## Dmel\CG1671 LD47550p in Drosophila melanogaster [Q7JQT9]

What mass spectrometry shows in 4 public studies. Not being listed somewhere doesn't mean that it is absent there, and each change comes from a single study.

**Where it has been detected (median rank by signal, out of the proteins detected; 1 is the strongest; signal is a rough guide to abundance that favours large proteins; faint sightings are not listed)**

* larva [rank 2900 of 5000 (1 study)]
* prepupa [rank 3400 of 6900 (1 study)]

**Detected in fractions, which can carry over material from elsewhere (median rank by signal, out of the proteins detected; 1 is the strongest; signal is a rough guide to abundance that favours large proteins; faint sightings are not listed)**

* embryo, nucleus [rank 660 of 3600 (1 study)]

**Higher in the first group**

* dissected guts of adult female Drosophila melanogaster | P. entomophila infection (16 h) vs uninfected | 1.8x (n=5)

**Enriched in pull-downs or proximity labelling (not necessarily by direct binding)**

* anti-protein A pull-downs from cryo-milled Drosophila melanogaster embryos | NTAP-Ph pull-down vs mock pull-down | 2.8x (n=3)